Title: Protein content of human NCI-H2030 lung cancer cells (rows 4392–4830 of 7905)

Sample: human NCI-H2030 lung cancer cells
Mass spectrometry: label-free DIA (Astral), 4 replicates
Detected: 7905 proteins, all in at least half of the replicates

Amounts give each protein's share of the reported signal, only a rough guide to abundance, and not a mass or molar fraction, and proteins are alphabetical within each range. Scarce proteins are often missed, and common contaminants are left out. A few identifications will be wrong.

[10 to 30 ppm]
ABCC4; ABCD4; ABHD12; ABRAXAS1; ACBD6; ACSF2; ACSL1; ACTR5; ADAM10; AFF1; AGPAT5; ALG6; ALKBH6; ALKBH7; ANAPC10; ANAPC5; ANKRD54; ANKZF1; AP1S3; AP3S2; ARAF; ARAP1; ARHGAP39; ARHGEF18.
ARID4A; ARIH2; ARL15; ARSB; ASAP1; ASB6; ASPM; ATP1A3; ATP2B2; B4GALNT1; B4GALT7; BCKDHB; BCR; BLOC1S4; BLTP3A; BNIP3L; BOD1L1; BPTF; BRCA1; BRD8; BTRC/FBXW11; CACTIN; CAPN7; CARD19.
CASK; CASP2; CBLL1; CCDC102A; CCDC127; CCNA2; CCZ1B/CCZ1; CD46; CD58; CD81; CDCA3; CDK5RAP1; CENPB; CENPI; CEP131; CEP43; CEP70; CEP97; CERS5; CHD3; CHTF18; CHTF8; CIB1; CIC.
CLIP2; CMC2; CNNM3; CNOT2; CNOT6L; COA1; COG3; COMMD10; COMMD7; COMMD9; COQ5; CPNE7; CPPED1; CST3; CTNNA2; CTTNBP2NL; CUX2; CYP20A1; DCAKD; DDA1; DEPDC5; DERL2; DERPC; DHX34.
DHX40; DICER1; DLGAP4; DNA2; DNAAF2; DNAJC21; DNAJC30; DSCC1; DSG2; DTWD2; DUSP11; DVL2; DYNC2I2; DYRK1A; E2F4; EAPP; ECSIT; EFEMP1; ELL; ELP4; ELP6; EPM2AIP1; EPS15; ERCC3.
ETFDH; FAIM; FAM234A; FAM76A; FARS2; FCHO2; FCHSD2; FCSK; FDX2; FERMT1; FKBP7; FMC1; FN3KRP; FNBP4; FTSJ1; FUCA1; FUT8; GABPB1; GCA; GEMIN8; GGPS1; GLB1; GLE1; GLT8D1.
GOLM2; GOLPH3L; GON7; GPATCH11; GPR37; GPRIN1; GRB7; GTF3C3; GTSE1; H6PD; HDAC4; HERC1; HERC2; HMGCL; HMGN3; HSPA2; HTRA2; ID1; IFT22; IGF2BP1; INPP5F; INTS1; INTS5; INTS7.
INTS8; IRF2BP2; IRS1; ISCA1; JAK1; KATNA1; KDM3A; KIAA1671; KIF1B; KIF20B; KLC4; KLHL11; KNL1; KYAT3; LDLR; LIAS; LIMD1; LIX1L; LLGL1; LLGL2; LPIN1; LRCH1; MAGED1; MAP3K7.
MAPRE2; MARK2; MARK3; MARS2; MCCC1; MCOLN3; MCRIP2; MECP2; MED12; MED20; MED23; MED27; MICALL1; MICOS13; MKLN1; MLYCD; MMS22L; MOB3A; MON1B; MORC2; MORC3; MPV17; MRPL42; MRPS10.
MSH3; MSTO1; MTERF3; MTMR2; MTMR9; MVK; MXRA7; MYADM; MYO1E; MYO7A; MYO9B; NAA20; NANP; NCAPH2; NCBP2AS2; NCOA6; NCOA7; NDUFAF3; NES; NEURL4; NF1; NF2; NFATC2IP; NFKBIA.
NHEJ1; NISCH; NKAP; NOL8; NR0B1; NR2F6; NR3C1; NSUN4; NSUN6; NUDT15; NUDT4/NUDT4B; NVL; ODR4; OSBPL2; OSTC; PANK4; PARD6B; PARP12; PAXIP1; PCDHB2; PDCD7; PDE3B; PDRG1; PECR.
PEX13; PEX6; PFKFB2; PHF14; PHF23; PHKA1; PI4KA; PIKFYVE; PINX1; PIP4K2A; PIP4K2B; PIP4P1; PITPNC1; PKMYT1; PLBD2; PLCG2; PLEKHG4; PNMA1; POGLUT1; POGLUT2; POLE2; POLR3D; POP7; PPIL3.
PPP6R2; PQBP1; PRKAB1; PRKAG2; PRKAR1B; PRPF18; PRPF39; PRRC2B; PSMC3IP; PTDSS1; PTP4A2; PTPN18; PTRH1; PXK; QSOX2; R3HDM4; RAB43; RABGAP1; RABL3; RALB; RAP2B; RASAL2; RBBP9; RBM33.
REEP3; RFWD3; RFX1; RFX5; RHOB; RMC1; RNF123; RNF126; RNGTT; RP9; RPAP3; RPS27A; RPS6KB2; RSPRY1; RTN2; RTN4IP1; SAMD4B; SCARB1; SCD5; SDE2; SDF2; SEC11C; SH2B1; SH3KBP1.
SKA1; SLC11A2; SLC12A2; SLC16A6; SLC17A5; SLC20A1; SLC25A19; SLC25A21; SLC26A11; SLC26A2; SLC27A4; SLC38A2; SLFN5; SMAD3; SMARCD1; SMYD2; SNX14; SNX15; SNX4; SORT1; SPTY2D1; SQLE; SRF; STARD7.
STEEP1; STK17A; STOM; STX17; SULT2B1; SUOX; SURF1; SYP; TAF2; TAF6L; TANGO6; TBC1D17; TCF3; TEP1; TEX30; TFB1M; TFCP2; THEM4; TIMM10; TIMMDC1; TIMP1; TJAP1; TLE3; TLK1.
TMEM160; TMEM35B; TMEM38B; TMEM63B; TNFRSF10A; TOP3B; TOPBP1; TOR1B; TRAF7; TREX1; TRIO; TSEN15; TSR2; TTL; TUBGCP6; TUSC3; TWSG1; TYSND1; UBFD1; UBL7; UIMC1; URGCP; URM1; USF2.
UXT; VCPIP1; VMA22; VPS13A; VPS13C; VPS41; VPS50; VRK2; VTI1A; WARS2; WASH2P/WASH3P; WDCP; WDFY1; WDR13; WDR59; WDR73; WRAP53; XIAP; XPC; YEATS4; YIPF1; YPEL5; ZCCHC9; ZCRB1.
ZFAND1; ZMYM2; ZMYM4; ZNF217; ZNF330; ZNF512; ZNFX1.